## Metabolites identified in Pseudomonas sp. strain 1606 monocultures in LB

Pseudomonas sp. strain 1606 was grown alone in LB broth and sampled between 24 and 96 hours. The cultures served as the single-species reference for a time course of its interaction with Bacillus subtilis. Compounds were named by matching fragment spectra against public spectral libraries.

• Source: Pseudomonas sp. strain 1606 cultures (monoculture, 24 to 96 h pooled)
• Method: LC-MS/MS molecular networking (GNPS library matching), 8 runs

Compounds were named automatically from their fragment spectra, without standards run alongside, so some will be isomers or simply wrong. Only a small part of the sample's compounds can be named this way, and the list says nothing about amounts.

• Dihydroaeruginoic acid  seen in 5 of 8 runs
• Lumichrome  seen in 4 of 8 runs
• Cyclo(Trp-Pro)  seen in 3 of 8 runs
• Kynurenine  seen in 2 of 8 runs

Dihydroaeruginoic acid is an intermediate in the pathway that builds the siderophore pyochelin, which many pseudomonads use to capture iron. Kynurenine comes from tryptophan breakdown, and lumichrome is a degradation product of riboflavin. Cyclo(Trp-Pro) is a common bacterial diketopiperazine but can also form from peptides in the medium.